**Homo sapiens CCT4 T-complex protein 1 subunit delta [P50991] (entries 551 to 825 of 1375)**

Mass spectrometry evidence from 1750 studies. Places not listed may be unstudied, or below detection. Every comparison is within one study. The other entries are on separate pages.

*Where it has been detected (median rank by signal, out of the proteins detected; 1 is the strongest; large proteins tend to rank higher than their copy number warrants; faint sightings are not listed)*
* monocytes (Homo sapiens with Zika virus)  #230 of 2800 (1 study)
* gingival fibroblasts (Homo sapiens with Human alphaherpesvirus 1)  #310 of 5200 (1 study)
* RT-112 cells  #220 of 2600 (2 studies, 130 to 310)
* pelvis  #320 of 5400 (1 study)
* IMR-32 cells  #240 of 3200 (1 study)
* cartilage chondrocytes  #240 of 3100 (1 study)
* Hs68 cells  #150 of 1200 (1 study)
* meibomian gland carcinoma cells  #270 of 3800 (1 study)
* ABC-1 cells  #250 of 3300 (1 study)
* air-liquid interface bronchial epithelial cultures (Homo sapiens with Rhinovirus C)  #190 of 1900 (1 study)
* vertebra  #330 of 5700 (1 study)
* EGI-1 cells  #340 of 5800 (1 study)
* glioblastoma stem cells  #240 of 2900 (2 studies, 140 to 340)
* SW1710 cells  #220 of 2500 (1 study)
* lung endothelial cells  #410 of 8500 (1 study)
* neural progenitor cells  #340 of 5700 (5 studies, 180 to 520)
* iPSC-derived dopaminergic neurons  #420 of 8800 (1 study)
* peripheral blood mononuclear cells  #350 of 5900 (5 studies, 180 to 440)
* UPMM3 cells  #260 of 3200 (1 study)
* microglia  #380 of 7200 (1 study)
* cerebellar white matter  #140 of 890 (1 study)
* BT-474 cells  #350 of 5800 (4 studies, 320 to 370)
* kidney endothelial cells  #420 of 8500 (1 study)
* epidermal keratinocytes  #250 of 2900 (3 studies, 47 to 370)
* retinal pigment epithelium  #390 of 7100 (1 study)
* IMR-90 cells  #400 of 7500 (1 study)
* WI-38 cells  #230 of 2500 (1 study)
* OVCAR-3 cells  #400 of 7300 (3 studies, 180 to 690)
* 3D bone model  #270 of 3300 (1 study)
* peripheral blood AML blasts  #350 of 5500 (1 study)
* iris  #240 of 2800 (1 study)
* SW1990 cells  #390 of 7000 (1 study)
* SK-N-SH cells (Homo sapiens with Severe acute respiratory syndrome coronavirus 2)  #320 of 4600 (1 study)
* low-density neutrophils  #270 of 3200 (1 study)
* striatum  #140 of 840 (1 study)
* MEG-01 cells  #400 of 7300 (2 studies, 270 to 530)
* CD8+ T cells  #230 of 2400 (4 studies, 180 to 260)
* bronchial epithelial cells  #290 of 3700 (3 studies, 70 to 430)
* SK-N-BE(2)-C cells  #320 of 4700 (1 study)
* glioblastoma tumor  #260 of 3100 (1 study)
* ascending colon  #220 of 2300 (1 study)
* granulosa cells  #300 of 4000 (4 studies, 260 to 490)
* naive B cells  #270 of 3300 (2 studies, 230 to 310)
* liver endothelial cells  #440 of 8400 (1 study)
* subplate  #140 of 830 (1 study)
* pancreatic cancer cell lines  #280 of 3500 (1 study)
* MFM223 and MDA-MB-231 cells  #400 of 6900 (1 study)
* cardiac microtissue  #280 of 3300 (1 study)
* AGS cells  #350 of 5300 (3 studies, 310 to 370)
* LX-2 cells  #410 of 7300 (2 studies, 390 to 440)
* SU-DIPGXIII cells  #250 of 2600 (1 study)
* lens  #140 of 880 (2 studies, 140 to 150)
* hTERT-BJ-5ta fibroblasts  #240 of 2300 (1 study)
* UPMM2 cells  #270 of 3000 (1 study)
* H292 cells  #200 of 1700 (1 study)
* SNU-387 cells  #390 of 6300 (2 studies, 380 to 400)
* Huh7 cells (Homo sapiens with Zika virus)  #210 of 1800 (1 study)
* retina  #310 of 4100 (2 studies, 230 to 400)
* HaCaT cells  #240 of 2300 (10 studies, middle half 190 to 280)
* H441 cells  #430 of 7600 (3 studies, 300 to 780)
* mitral valve  #270 of 3000 (1 study)
* KCNR cells  #460 of 8700 (1 study)
* pancreatic stellate cells  #260 of 2600 (2 studies, 63 to 450)
* blood outgrowth endothelial cells  #460 of 8300 (1 study)
* SiHa cells  #190 of 1400 (1 study)
* dorsal subventricular zone  #140 of 770 (1 study)
* endometrial stromal cells  #180 of 1300 (1 study)
* olfactory bulb  #280 of 3000 (2 studies, 260 to 290)
* AML blasts  #380 of 5800 (2 studies, 310 to 450)
* colorectal adenoma  #360 of 5200 (2 studies, 280 to 440)
* lateral ganglionic eminence  #140 of 770 (1 study)
* kidney tubulointerstitium  #420 of 6800 (1 study)
* colon goblet cells  #410 of 6800 (1 study)
* coronary artery smooth muscle cells  #300 of 3600 (2 studies, 290 to 310)
* epithelial cells  #270 of 2900 (1 study)
* BeWo b30 cells  #320 of 4000 (1 study)
* intrahepatic cholangiocarcinoma cell lines  #260 of 2700 (1 study)
* lung adenocarcinoma cells  #380 of 5600 (3 studies, 380 to 440)
* HEK293T cells (Homo sapiens with Human immunodeficiency virus 1)  #140 of 800 (1 study)
* cerebral cortex  #350 of 4600 (6 studies, 130 to 480)
* Capan-2 cells  #250 of 2400 (3 studies, 250 to 300)
* MDA-MB-435 cells  #230 of 2000 (1 study)
* dermal fibroblasts  #380 of 5300 (10 studies, middle half 350 to 470)
* pleura  #390 of 5500 (1 study)
* prostate cancer organoids  #440 of 7100 (1 study)
* teratoma  #310 of 3400 (1 study)
* thymus  #290 of 3100 (1 study)
* cardiac organoids  #380 of 5200 (2 studies, 370 to 390)
* endothelial cells  #280 of 2700 (2 studies, 180 to 370)
* adipose tissue mast cells  #290 of 3000 (1 study)
* cardiac fibroblasts  #300 of 3200 (2 studies, 180 to 430)
* hippocampus  #350 of 4100 (4 studies, 290 to 500)
* HSC-6 cells  #310 of 3200 (1 study)
* Huh7 cells (Homo sapiens with Poliovirus)  #230 of 1800 (1 study)
* craniopharyngioma  #330 of 3600 (1 study)
* bronchial epithelial cells (Homo sapiens with Severe acute respiratory syndrome coronavirus 2)  #400 of 5400 (1 study)
* skin mast cells  #300 of 2900 (1 study)
* NCI-H660 cells  #530 of 9500 (1 study)
* pancreatic neuroendocrine neoplasm  #460 of 7000 (1 study)
* myotubes  #280 of 2500 (3 studies, 140 to 380)
* transplanted colon organoids  #380 of 4700 (1 study)
* bronchial epithelial cells (Homo sapiens with Severe acute respiratory syndrome-related coronavirus)  #410 of 5400 (1 study)
* iPSC-derived microglia  #380 of 4800 (4 studies, 310 to 600)
* red blood cells  #130 of 520 (8 studies, middle half 100 to 160)
* 1411H cells  #250 of 2100 (1 study)
* urothelial tumoroids  #340 of 3800 (1 study)
* pancreatic islets  #380 of 4700 (3 studies, 330 to 460)
* adipocytes  #340 of 3700 (2 studies, 170 to 510)
* amygdala  #230 of 1700 (1 study)
* intermediate monocytes  #360 of 4100 (1 study)
* cerebellum  #340 of 3700 (5 studies, 190 to 520)
* pelvis bone marrow  #420 of 5500 (1 study)
* right atrium  #410 of 5200 (2 studies, 370 to 450)
* paraganglioma  #340 of 3500 (1 study)
* OSU-CLL cells  #170 of 840 (1 study)
* SK-OV-3 cells  #360 of 3900 (5 studies, 140 to 750)
* bone marrow mesenchymal progenitor cells  #340 of 3500 (1 study)
* oral squamous cell carcinoma tissue  #240 of 1700 (1 study)
* liver spheroids  #350 of 3700 (2 studies, 350 to 360)
* cerebellar cortex  #200 of 1100 (2 studies, 120 to 270)
* cytotrophoblast progenitor cells  #310 of 2900 (1 study)
* CFPAC-1 cells  #270 of 2200 (2 studies, 210 to 340)
* NCI-H292 cells  #260 of 2000 (1 study)
* skin tumor  #480 of 6500 (1 study)
* skeletal muscle organoids  #180 of 920 (1 study)
* monocytes  #320 of 2900 (4 studies, 200 to 440)
* liver metastasis  #500 of 7000 (1 study)
* medial ganglionic eminence  #170 of 760 (1 study)
* spinal cord  #170 of 820 (1 study)
* exocrine pancreas  #460 of 5800 (2 studies, 440 to 480)
* breast tumor  #350 of 3200 (9 studies, middle half 310 to 530)
* KURAMOCHI cells  #440 of 5100 (1 study)
* bone marrow mesenchymal stromal cells  #430 of 4800 (2 studies, 250 to 600)
* NCM460 cells  #230 of 1300 (1 study)
* prostate tumor orthograft (Homo sapiens with Mus musculus)  #340 of 3000 (1 study)
* endothelial colony forming cells  #570 of 8300 (1 study)
* HFF-1 cells  #430 of 4700 (4 studies, 210 to 460)
* articular chondrocytes  #540 of 7200 (1 study)
* NBL-S cells  #400 of 3900 (1 study)
* dorsolateral prefrontal cortex  #340 of 2800 (1 study)
* thoracic aorta  #530 of 6800 (1 study)
* pancreatic tumor epithelium  #360 of 3200 (1 study)
* OMM2.3 cells  #370 of 3300 (1 study)
* adipose-derived stem cells  #360 of 3100 (1 study)
* frontal cortex  #390 of 3500 (6 studies, 190 to 660)
* NLF cells  #400 of 3600 (1 study)
* left atrium  #480 of 5300 (1 study)
* intervertebral disc (Homo sapiens with Mycobacterium tuberculosis)  #250 of 1400 (1 study)
* H1975 cells  #360 of 3000 (1 study)
* Huh7 cells (Homo sapiens with Dengue virus)  #290 of 1800 (1 study)
* pancreatic tumor  #490 of 5100 (4 studies, 130 to 560)
* bone marrow plasma cells  #480 of 4900 (2 studies, 320 to 640)
* SCC-25 cells  #390 of 3300 (1 study)
* umbilical cord blood  #320 of 2200 (1 study)
* diffuse intrinsic pontine glioma cells  #350 of 2600 (1 study)
* LN-229 cells  #310 of 2000 (2 studies, 81 to 540)
* esophagus  #370 of 2800 (6 studies, 150 to 500)
* intervertebral disc  #260 of 1400 (1 study)
* skull bone marrow  #460 of 4300 (1 study)
* foreskin fibroblasts  #380 of 3000 (3 studies, 240 to 510)
* temporal cortex  #490 of 4800 (2 studies, 420 to 550)
* circulating osteoprogenitor cells  #380 of 2900 (1 study)
* CaOV3 cells  #500 of 5000 (1 study)
* ileum  #420 of 3500 (1 study)
* colon mucosa  #440 of 3700 (4 studies, 340 to 460)
* iPSC-derived skeletal muscle cells  #240 of 1200 (1 study)
* tonsil  #430 of 3600 (2 studies, 340 to 510)
* HFF-1 cells (Homo sapiens with Monkeypox virus)  #390 of 3000 (1 study)
* colon  #430 of 3500 (10 studies, middle half 350 to 530)
* cerebral thrombus  #170 of 530 (1 study)
* exocrine pancreas parenchyma  #360 of 2500 (1 study)
* induced hepatocytes  #560 of 5900 (1 study)
* anterior lens capsule  #540 of 5500 (1 study)
* testicular peritubular cells  #370 of 2600 (2 studies, 270 to 470)
* epithelium overlying fibroblastic foci  #370 of 2500 (1 study)
* brown adipocytes  #410 of 3100 (1 study)
* brain  #490 of 4500 (4 studies, 260 to 610)
* kidney organoids  #460 of 3800 (2 studies, 370 to 550)
* adrenal medulla  #360 of 2400 (1 study)
* choroid plexus organoids  #600 of 6300 (1 study)
* substantia nigra  #430 of 3200 (4 studies, 230 to 620)
* olfactory mucosa  #440 of 3300 (1 study)
* mature monocyte-derived dendritic cells  #460 of 3800 (1 study)
* uterine fluid  #370 of 2400 (1 study)
* bone marrow  #470 of 3800 (2 studies, 340 to 600)
* nasal mucosa  #370 of 2400 (2 studies, 330 to 420)
* OMM2.5 cells  #440 of 3400 (1 study)
* skull  #500 of 4200 (2 studies, 350 to 640)
* CuFi-5 cells  #460 of 3700 (1 study)
* differentiated SH-SY5Y cells  #280 of 1300 (1 study)
* epidermis  #350 of 2100 (4 studies, 260 to 410)
* thrombus  #320 of 1800 (2 studies, 240 to 410)
* meningioma  #310 of 1600 (2 studies, 280 to 340)
* chorionic villi  #260 of 1100 (2 studies, 92 to 430)
* fibroblasts (Homo sapiens with Human betaherpesvirus 5)  #640 of 6900 (1 study)
* ocular surface  #310 of 1600 (1 study)
* blood  #240 of 950 (3 studies, 95 to 240)
* medulla oblongata  #420 of 2900 (1 study)
* monocyte-derived macrophages  #490 of 3900 (10 studies, middle half 320 to 690)
* ReN-derived astrocytes  #380 of 2300 (1 study)
* aortic smooth muscle cells  #570 of 5300 (1 study)
* gastric tumor tissue immune cells  #320 of 1600 (1 study)
* thyroid gland  #500 of 4000 (3 studies, 410 to 550)
* esophageal epithelium  #390 of 2500 (1 study)
* synovial fibroblasts  #500 of 4100 (2 studies, 320 to 680)
* monocyte-derived dendritic cells  #370 of 2100 (1 study)
* lung  #440 of 3100 (11 studies, middle half 380 to 500)
* urinary bladder  #450 of 3100 (2 studies, 310 to 590)
* jejunal mucosa  #650 of 6400 (1 study)
* head and neck squamous cell carcinoma tumor  #780 of 9200 (1 study)
* sensorimotor cortex  #460 of 3200 (1 study)
* mature monocyte-derived dendritic cells (Homo sapiens with human herpesvirus 2)  #500 of 3800 (1 study)
* macrophages  #490 of 3600 (2 studies, 420 to 560)
* B-ALL cells  #350 of 1800 (1 study)
* middle temporal gyrus  #470 of 3200 (1 study)
* distal colon  #330 of 1600 (1 study)
* monocyte-derived mature dendritic cells  #510 of 3900 (1 study)
* metastatic pancreatic ductal adenocarcinoma tumor  #690 of 7000 (1 study)
* high-grade glioma  #480 of 3500 (2 studies, 330 to 640)
* WM989-A6-G3 cells  #140 of 280 (1 study)
* jejunal enterocytes  #650 of 6200 (1 study)
* lung alveoli  #340 of 1700 (1 study)
* upper respiratory tract swabs (Homo sapiens with Severe acute respiratory syndrome coronavirus 2)  #290 of 1200 (1 study)
* monocyte-derived mature dendritic cells (Homo sapiens with Human alphaherpesvirus 2)  #520 of 3900 (1 study)
* proximal colon  #330 of 1600 (1 study)
* carotid atherosclerotic plaque  #470 of 3000 (2 studies, 320 to 610)
* placental villi (Homo sapiens with Zika virus)  #480 of 3200 (1 study)
* placental villi  #480 of 3200 (1 study)
* BEAS-2B cells  #430 of 2500 (3 studies, 270 to 490)
* gastric tumor tissue  #330 of 1500 (1 study)
* kidney cortex  #480 of 3100 (3 studies, 260 to 640)
* prefrontal cortex  #350 of 1600 (3 studies, 320 to 350)
* stratum corneum  #510 of 3500 (1 study)
* brainstem  #540 of 4000 (1 study)
* kidney  #450 of 2700 (10 studies, middle half 340 to 600)
* iPSC-derived macrophages  #580 of 4500 (4 studies, 270 to 1000)
* neutrophils  #480 of 3100 (4 studies, 410 to 640)
* proximal tubular epithelial cells  #690 of 6400 (1 study)
* sonicate fluid  #460 of 2700 (1 study)
* endometrium  #550 of 4000 (1 study)
* tear fluid  #460 of 2700 (6 studies, 280 to 760)
* EBC-1 cells  #620 of 5000 (2 studies, 520 to 720)
* OV231 cells  #750 of 7200 (1 study)
* 3D intestinal model  #290 of 1100 (1 study)
* breast  #420 of 2300 (6 studies, 310 to 730)
* blood neutrophils  #530 of 3500 (10 studies, middle half 480 to 640)
* vertebra bone marrow  #670 of 5400 (1 study)
* colon submucosa/wall  #500 of 3000 (1 study)
* small intestine epithelium  #270 of 890 (1 study)
* HCT-15 cells  #700 of 5900 (2 studies, 130 to 1300)
* monocyte-derived mature dendritic cells (Homo sapiens with Human alphaherpesvirus 1)  #570 of 3900 (1 study)
* pancreatic tumor stroma  #400 of 1900 (1 study)
* white matter  #410 of 2000 (6 studies, 270 to 510)
* ovary  #550 of 3600 (2 studies)
* pancreatic ductal adenocarcinoma xenograft (Homo sapiens with Mus musculus)  #480 of 2800 (1 study)
* alveolar type 2 epithelial cells  #470 of 2600 (1 study)
* menstrual blood-derived mesenchymal stem cells  #330 of 1300 (1 study)
* prostate  #460 of 2500 (4 studies, 330 to 510)
* hepatocytes  #550 of 3500 (7 studies, 480 to 840)
* terminal ileum  #360 of 1500 (1 study)
* motor cortex  #510 of 3000 (1 study)
* MSTO-211H spheroids  #180 of 360 (1 study)
* mature monocyte-derived dendritic cells (Homo sapiens with human herpesvirus 1)  #580 of 3800 (1 study)
* liver  #640 of 4700 (21 studies, middle half 460 to 800)
* pancreatic stroma  #430 of 2000 (1 study)
* glomeruli  #600 of 3800 (2 studies, 590 to 610)
* skin  #430 of 2000 (15 studies, middle half 360 to 470)
* occipital artery  #630 of 4200 (1 study)
* mature scar  #370 of 1400 (1 study)
* HMC3 cells  #890 of 8100 (2 studies, 190 to 1600)
* mammary gland  #300 of 950 (1 study)
* rectal cancer  #630 of 4000 (1 study)
* breast lobules  #300 of 900 (1 study)
* visceral adipose tissue  #480 of 2300 (3 studies, 390 to 1000)
* mural thrombus  #420 of 1700 (1 study)